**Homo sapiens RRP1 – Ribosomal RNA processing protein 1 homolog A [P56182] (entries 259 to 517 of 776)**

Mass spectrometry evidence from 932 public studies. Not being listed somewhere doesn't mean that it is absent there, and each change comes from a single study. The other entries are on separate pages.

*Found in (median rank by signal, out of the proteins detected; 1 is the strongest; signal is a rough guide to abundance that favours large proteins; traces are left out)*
- H9 embryonic stem cells: no. 1700 of 4600 (1 study)
- ERα-CALUX cells: no. 1800 of 4700 (1 study)
- hESC-derived organoids: no. 2200 of 7200 (1 study)
- ACHN cells: no. 1500 of 3400 (1 study)
- THP-1 cells (Homo sapiens with Semliki Forest virus): no. 1800 of 4900 (1 study)
- peripheral blood AML blasts: no. 1900 of 5500 (1 study)
- aortic endothelial cells: no. 2400 of 8600 (1 study)
- Ewing sarcoma xenograft tumors (Homo sapiens with Mus musculus): no. 1900 of 5600 (1 study)
- SUM159PT cells: no. 1900 of 5600 (5 studies, 1200 to 3300)
- HLE-B3 cells: no. 1800 of 4600 (1 study)
- OCI-AML3 cells: no. 1700 of 4300 (3 studies, 1200 to 1800)
- HCCLM3 cells: no. 2000 of 5800 (1 study)
- DLD-1 cells: no. 1600 of 3800 (9 studies, middle half 1600 to 1700)
- A549-hACE2 cells: no. 2100 of 6700 (1 study)
- renal proximal tubular epithelial cells (Homo sapiens with BK polyomavirus): no. 2300 of 7500 (1 study)
- neuroblastoma cells: no. 1400 of 2700 (2 studies, 980 to 1700)
- NT2-D1 cells: no. 1800 of 4800 (1 study)
- Caki-2 cells: no. 1500 of 3300 (1 study)
- KM12SM cells: no. 2200 of 6700 (1 study)
- OVSAHO cells: no. 1900 of 5000 (1 study)
- SK-OV-3 cells: no. 1800 of 4800 (3 studies, 1600 to 2300)
- MDA-MB-231 cells: no. 1800 of 4800 (30 studies, middle half 1500 to 2300)
- Expi293F cells: no. 1500 of 3400 (1 study)
- iPSC-derived neural cells: no. 2400 of 8300 (1 study)
- NCI-H660 cells: no. 2600 of 9500 (1 study)
- OVCAR-8 cells: no. 2100 of 6300 (2 studies, 1500 to 2700)
- Caki-1 cells: no. 1600 of 3400 (1 study)
- NB1 cells: no. 2400 of 8300 (2 studies, 1900 to 2900)
- Ewing sarcoma cells: no. 2300 of 7300 (1 study)
- GSC456 glioblastoma stem cells: no. 2200 of 7000 (1 study)
- SW1990 cells: no. 2300 of 7000 (1 study)
- kidney tubular epithelial cells: no. 2600 of 9200 (1 study)
- colon organoids: no. 2300 of 7500 (1 study)
- luminal progenitor cells: no. 2100 of 5800 (1 study)
- lung endothelial cells: no. 2500 of 8500 (1 study)
- 1411H cells: no. 1200 of 2100 (1 study)
- PC-3 cells: no. 2200 of 6600 (8 studies, middle half 1600 to 2400)
- umbilical vein endothelial cells: no. 2000 of 5400 (3 studies, 700 to 2700)
- A549 cells (Homo sapiens with Severe acute respiratory syndrome coronavirus 2): no. 2100 of 6000 (2 studies, 2000 to 2200)
- HT-1080 cells: no. 1900 of 5000 (5 studies, 970 to 2800)
- pancreatic stellate cells: no. 1800 of 4200 (1 study)
- NCI-H2030 cells: no. 2000 of 5600 (2 studies, 1900 to 2200)
- peripheral blood leukemia cells: no. 2100 of 5600 (3 studies, 2000 to 2300)
- SK-N-BE(2)-C cells: no. 1900 of 4700 (1 study)
- ECRF24 cells: no. 1600 of 3300 (1 study)
- HSMM-C3 cells: no. 1800 of 4100 (1 study)
- neural stem cells: no. 2500 of 8400 (2 studies, 1400 to 3700)
- CD8+ T cells: no. 1500 of 2900 (1 study)
- A375 cells: no. 2200 of 6000 (12 studies, middle half 1800 to 2400)
- LNCaP AI cells: no. 2300 of 6700 (1 study)
- Calu-3 cells (Homo sapiens with Severe acute respiratory syndrome coronavirus 2): no. 2400 of 7400 (3 studies, 1400 to 2600)
- hTERT RPE-1 cells: no. 2400 of 7100 (3 studies, 1800 to 2600)
- RT-112 cells: no. 1400 of 2600 (2 studies, 1100 to 1700)
- breast tumor: no. 1900 of 4700 (4 studies, 860 to 3300)
- iPSC-derived cardiomyocytes: no. 2200 of 6200 (5 studies, 1600 to 3700)
- skin tumor: no. 2300 of 6500 (1 study)
- HBEC3-KT cells: no. 1900 of 4600 (1 study)
- LN-18 cells: no. 1300 of 2300 (1 study)
- AGS cells: no. 2100 of 5300 (3 studies, 820 to 2300)
- peripheral blood leukocytes: no. 1800 of 4100 (1 study)
- MV4-11 cells: no. 2300 of 6300 (6 studies, 880 to 2800)
- Huh7 xenograft tumor (Homo sapiens with Mus musculus): no. 1900 of 4400 (1 study)
- bone marrow plasma cells: no. 2000 of 4900 (2 studies, 1300 to 2700)
- epidermal keratinocytes: no. 1700 of 3400 (2 studies, 910 to 2400)
- K029A cells: no. 2300 of 6600 (1 study)
- GAMG cells: no. 2400 of 7000 (2 studies, 1600 to 3200)
- CD34+ bone marrow cells: no. 1800 of 4100 (1 study)
- granulosa cells: no. 2000 of 4600 (3 studies, 1500 to 3200)
- urothelial tumoroids: no. 1800 of 3800 (1 study)
- foreskin fibroblasts: no. 2500 of 7200 (1 study)
- HPAF-II cells: no. 2000 of 4900 (1 study)
- iPS cells: no. 1900 of 4300 (3 studies, 1300 to 2400)
- SK-N-BE(2) cells: no. 2400 of 6600 (2 studies, 1400 to 3300)
- fibroblasts (Homo sapiens with human cytomegalovirus): no. 2400 of 6600 (1 study)
- endothelial colony forming cells: no. 2700 of 8300 (1 study)
- SeAx cells: no. 1700 of 3500 (1 study)
- EBC-1 cells: no. 2500 of 7100 (1 study)
- SUP-T1 cells: no. 1600 of 3100 (1 study)
- H1688 cells: no. 1400 of 2200 (1 study)
- metastatic pancreatic ductal adenocarcinoma tumor: no. 2500 of 7000 (1 study)
- monocyte-derived macrophages: no. 2200 of 5500 (2 studies, 1500 to 2900)
- cardiac endothelial cells: no. 2700 of 8400 (1 study)
- ARPE-19 cells: no. 2400 of 6600 (2 studies, 2300 to 2500)
- SK-HEP-1 cells: no. 1800 of 3600 (1 study)
- exocrine pancreas: no. 2300 of 5800 (2 studies, 1600 to 2900)
- BT12 cells: no. 1500 of 2400 (1 study)
- iPSC-derived astrocytes (Homo sapiens with JC polyomavirus): no. 2600 of 7600 (1 study)
- MO3.13 cells: no. 1700 of 3200 (1 study)
- NLF cells: no. 1800 of 3600 (1 study)
- low-grade serous ovarian carcinoma cell lines: no. 2200 of 5500 (1 study)
- iPSC-derived neurons: no. 2500 of 6900 (5 studies, 1400 to 4200)
- WM-266-4 cells: no. 1500 of 2500 (1 study)
- keratinocytes: no. 2100 of 4600 (2 studies, 1600 to 2500)
- lymphoblastoid cells: no. 1800 of 3600 (2 studies, 1300 to 2400)
- 92-1 cells: no. 1700 of 2900 (1 study)
- SK-N-SH cells: no. 1800 of 3300 (1 study)
- HK-2 cells (Homo sapiens with Severe acute respiratory syndrome coronavirus 2): no. 2000 of 4300 (1 study)
- aortic smooth muscle cells: no. 2200 of 5300 (1 study)
- C3A cells: no. 1800 of 3400 (1 study)
- BT-474 cells: no. 2400 of 6100 (3 studies, 2200 to 3100)
- BEAS-2B cells: no. 2200 of 5200 (2 studies, 1600 to 2800)
- Ramos cells: no. 2100 of 4500 (5 studies, 1200 to 4200)
- stem cell-derived islets: no. 2100 of 4700 (1 study)
- PEER cells: no. 1800 of 3400 (1 study)
- CCRF-CEM cells: no. 1900 of 3600 (1 study)
- Panc-1 cells: no. 2500 of 6600 (5 studies, 1900 to 2600)
- Patu-T cells: no. 1600 of 2800 (1 study)
- THP-1 macrophages: no. 2300 of 5500 (6 studies, 1600 to 2900)
- intrahepatic cholangiocarcinoma cell lines: no. 1600 of 2700 (1 study)
- podocytes: no. 1700 of 2900 (1 study)
- C-28/I2 cells: no. 1900 of 3800 (1 study)
- cancer-associated fibroblasts: no. 2600 of 6700 (2 studies, 2400 to 2800)
- pelvis bone marrow: no. 2300 of 5500 (1 study)
- HCT-15 cells: no. 2400 of 5900 (2 studies, 2100 to 2700)
- H4 cells: no. 2300 of 5100 (1 study)
- BeWo b30 cells: no. 1800 of 3400 (1 study)
- gingival fibroblasts (Homo sapiens with Human alphaherpesvirus 1): no. 2300 of 5200 (1 study)
- colorectal tumor: no. 2800 of 8000 (2 studies, 2100 to 3600)
- hepatic stellate cells: no. 2500 of 6400 (1 study)
- SW48 cells: no. 1800 of 3400 (1 study)
- NCI-H292 cells: no. 2500 of 6000 (1 study)
- HGEK-16 gingival keratinocytes: no. 1800 of 3100 (1 study)
- HEK293T cells (Homo sapiens with Severe acute respiratory syndrome coronavirus 2): no. 2300 of 5200 (1 study)
- T47D cells: no. 2500 of 5900 (3 studies, 1800 to 2900)
- vertebra bone marrow: no. 2400 of 5400 (1 study)
- liver endothelial cells: no. 2900 of 8400 (1 study)
- MCF7-TR cells: no. 1800 of 3100 (1 study)
- HPB-ALL cells: no. 1800 of 3200 (1 study)
- urothelial tumor cells: no. 2000 of 3700 (1 study)
- NBL-S cells: no. 2000 of 3900 (1 study)
- P12-ICHIKAWA cells: no. 1900 of 3300 (1 study)
- THP-1 macrophages (Homo sapiens with Vaccinia virus): no. 2700 of 7200 (1 study)
- osteoblasts: no. 2700 of 7100 (1 study)
- liver spheroids: no. 2500 of 5900 (1 study)
- BJ-5ta cells: no. 2600 of 6400 (1 study)
- TT cells: no. 2900 of 8100 (1 study)
- MKN cells: no. 1500 of 2200 (1 study)
- A1847 cells: no. 2200 of 4400 (1 study)
- WM239A cells: no. 2800 of 7200 (1 study)
- MRC-5 cells: no. 2300 of 4700 (2 studies, 1400 to 3100)
- skin-derived mast cells: no. 2100 of 4100 (1 study)
- HBLAK cells: no. 1600 of 2400 (1 study)
- NCH82 cells: no. 1700 of 2600 (1 study)
- myotubes: no. 2300 of 4800 (1 study)
- skin fibroblasts: no. 2200 of 4500 (5 studies, 1500 to 3100)
- CaOV3 cells: no. 2400 of 5000 (1 study)
- H226 cells: no. 1900 of 3100 (1 study)
- 3D bone model: no. 1900 of 3300 (1 study)
- HSC-6 cells: no. 1900 of 3200 (1 study)
- AC16 cells: no. 2700 of 6500 (2 studies, 2300 to 3100)
- iPSC-derived midbrain progenitor cells: no. 2700 of 6700 (1 study)
- HFF-1 cells (Homo sapiens with Human betaherpesvirus 5): no. 2400 of 5100 (1 study)
- DAOY cells: no. 2800 of 7000 (1 study)
- Capan-2 cells: no. 2300 of 4900 (1 study)
- acute myeloid leukemia cells: no. 2200 of 4300 (1 study)
- HFFF2 cells (Homo sapiens with Human betaherpesvirus 5): no. 2800 of 6800 (1 study)
- Burkitt lymphoma tumor: no. 2300 of 4900 (1 study)
- MOLT-16 cells: no. 2000 of 3400 (1 study)
- blood outgrowth endothelial cells: no. 3100 of 8300 (1 study)
- fibroblasts (Homo sapiens with Murine respirovirus): no. 2900 of 7300 (1 study)
- brain microvascular endothelial cells: no. 2700 of 6300 (2 studies, 2000 to 3400)
- iPSC-derived myoblasts: no. 2600 of 5700 (1 study)
- esophagus: no. 2600 of 5900 (2 studies, 2200 to 3100)
- COR-L24 cells: no. 3100 of 8500 (1 study)
- SW1710 cells: no. 1700 of 2500 (1 study)
- BT40 cells: no. 2300 of 4600 (1 study)
- H1944 cells: no. 1800 of 2700 (1 study)
- SK-N-SH cells (Homo sapiens with Japanese encephalitis virus): no. 1900 of 3200 (1 study)
- H1975 cells: no. 1900 of 3000 (1 study)
- astrocytes (Homo sapiens with Human immunodeficiency virus 1 with Severe acute respiratory syndrome coronavirus 2): no. 2600 of 5600 (1 study)
- astrocytes (Homo sapiens with Severe acute respiratory syndrome coronavirus 2): no. 2600 of 5600 (1 study)
- Huh7 cells (Homo sapiens with SARS coronavirus): no. 2800 of 6500 (1 study)
- intracellular in epithelial cells (Pseudomonas aeruginosa with Homo sapiens): no. 2300 of 4200 (1 study)
- bladder cancer cell lines: no. 2400 of 4900 (1 study)
- RPE1 cells: no. 2500 of 5100 (2 studies, 2300 to 2600)
- OECM-1 cells: no. 2900 of 6700 (1 study)
- peripheral blood mononuclear cells: no. 2800 of 6300 (3 studies, 2600 to 3700)
- HGEK-16 gingival keratinocytes (Homo sapiens with Aggregatibacter aphrophilus): no. 2000 of 3300 (1 study)
- SiHa cells (Homo sapiens with Human papillomavirus type 16): no. 2200 of 3900 (1 study)
- WPMY-1 cells: no. 2000 of 3100 (1 study)
- Ishikawa cells: no. 2900 of 6800 (1 study)
- placenta barrier model: no. 3000 of 7000 (1 study)
- enteroids: no. 2900 of 6300 (1 study)
- olfactory neuroepithelial cells: no. 1900 of 2900 (1 study)
- dermal lymphatic endothelial cells: no. 2400 of 4600 (1 study)
- activated CD4+ T cells: no. 2100 of 3400 (1 study)
- SK-N-SH cells (Homo sapiens with West Nile virus): no. 2100 of 3200 (1 study)
- transplanted colon organoids: no. 2500 of 4700 (1 study)
- N/TERT keratinocytes: no. 2500 of 4700 (1 study)
- iPSC-derived endothelial cells: no. 3000 of 6700 (1 study)
- hepatocytes: no. 2700 of 5200 (2 studies, 2400 to 2900)
- astrocytes: no. 2600 of 4800 (2 studies, 2200 to 2900)
- cardiac organoids: no. 3000 of 6600 (1 study)
- ChiPS4 cells: no. 2300 of 3900 (1 study)
- HK-2 cells: no. 2500 of 4600 (2 studies)
- HFFF2 cells: no. 3000 of 6700 (1 study)
- NCI-H838 cells: no. 2100 of 3100 (1 study)
- HFF-1 cells: no. 2700 of 5400 (3 studies, 2300 to 3000)
- colorectal cancer organoids: no. 3000 of 6300 (2 studies, 2800 to 3100)
- naive T cells: no. 2800 of 5400 (1 study)
- ovarian carcinoma: no. 2500 of 4400 (1 study)
- SCC-25 cells: no. 2100 of 3300 (1 study)
- KGN cells: no. 2500 of 4600 (2 studies, 2400 to 2700)
- MRC-5 cells (Homo sapiens with Simian adenovirus Y25 with Severe acute respiratory syndrome coronavirus 2): no. 2900 of 5900 (1 study)
- glioblastoma primary cells: no. 2100 of 3200 (1 study)
- iPSC-derived cardiomyocyte differentiation culture: no. 2600 of 4400 (1 study)
- blastocyst: no. 2900 of 5800 (1 study)
- PNT1A cells: no. 2800 of 5300 (1 study)
- A431/CCKBR cells: no. 2300 of 3500 (1 study)
- lentoid bodies: no. 3700 of 8700 (1 study)
- iPSC-derived microglia: no. 3200 of 6700 (2 studies, 3000 to 3400)
- T cells: no. 2600 of 4400 (5 studies, 1000 to 3100)
- lung tumor: no. 3300 of 6800 (2 studies, 2400 to 4100)
- HGEK-16 gingival keratinocytes (Homo sapiens with Aggregatibacter aphrophilus with Aggregatibacter actinomycetemcomitans): no. 2300 of 3300 (1 study)
- KURAMOCHI cells: no. 2800 of 5100 (1 study)
- induced regulatory T cells: no. 2300 of 3500 (1 study)
- ovarian tumor: no. 3400 of 7300 (3 studies, 2500 to 4300)
- HEK293A cells: no. 2600 of 4400 (1 study)
- HGEK-16 gingival keratinocytes (Homo sapiens with Aggregatibacter actinomycetemcomitans): no. 2300 of 3300 (1 study)
- U251 cells: no. 3300 of 6600 (2 studies, 3100 to 3500)
- MDA-MB-231-LM2 cells: no. 3000 of 5600 (1 study)
- HFFF-TERT fibroblasts (Homo sapiens with human cytomegalovirus): no. 3100 of 5800 (1 study)
- RPTEC/TERT1 cells: no. 2600 of 4000 (1 study)
- retinal pigment epithelium: no. 3400 of 7100 (1 study)
- cultured breast cell line: no. 3400 of 6900 (1 study)
- IMR-90 cells: no. 3500 of 7500 (1 study)
- skin: no. 3000 of 5200 (3 studies, 3000 to 3300)
- coronary artery endothelial cells: no. 2800 of 4800 (2 studies, 2600 to 3000)
- induced neurons: no. 3600 of 7600 (3 studies, 2500 to 3600)
- colorectal adenoma: no. 3000 of 5200 (2 studies, 2800 to 3200)
- SK-MEL-239 cells: no. 2800 of 4700 (1 study)
- hepatocyte spheroids: no. 2500 of 3700 (1 study)
- iPSC-derived macrophages: no. 3500 of 7200 (2 studies, 3500 to 3600)
- A549 cells (Homo sapiens with Influenza B virus): no. 3000 of 5300 (1 study)
- intermediate monocytes: no. 2700 of 4100 (1 study)
- kidney organoids: no. 2700 of 4200 (1 study)
- choroid plexus organoids: no. 3300 of 6300 (1 study)
- OKF6/TERT1 cells: no. 2700 of 4100 (1 study)
- prostate cancer organoids: no. 3600 of 7100 (1 study)
- jejunal mucosa: no. 3400 of 6400 (1 study)
- lung: no. 4200 of 9800 (2 studies, 3000 to 5400)
- dermal fibroblasts: no. 3300 of 6200 (4 studies, 2300 to 3800)
- kidney tubulointerstitium: no. 3500 of 6800 (1 study)
- liver: no. 3500 of 6600 (4 studies, 2200 to 3700)
- pancreatic islets: no. 3300 of 5800 (2 studies, 2600 to 3900)
- memory T cells: no. 3200 of 5500 (1 study)
- pancreas: no. 3400 of 6200 (1 study)
- cerebral organoids: no. 3500 of 6500 (6 studies, 2200 to 4500)
- microglia: no. 3700 of 7200 (1 study)
- A549-ACE2 cells (Homo sapiens with Severe acute respiratory syndrome-related coronavirus): no. 3300 of 5700 (1 study)
- iPSC-derived neuronal cells: no. 3900 of 7600 (1 study)
- medulloblastoma: no. 4000 of 8200 (1 study)
- SNU-387 cells: no. 3500 of 6300 (2 studies, 3300 to 3800)
- synovial membrane: no. 3700 of 7000 (1 study)
- medulloblastoma tumor: no. 4100 of 8300 (1 study)
- Panc 10.05 cells: no. 3300 of 5500 (1 study)
- skin organoid epidermis: no. 3800 of 7100 (1 study)
- articular chondrocytes: no. 3900 of 7200 (1 study)
- lung microvascular endothelial cells: no. 3100 of 4600 (1 study)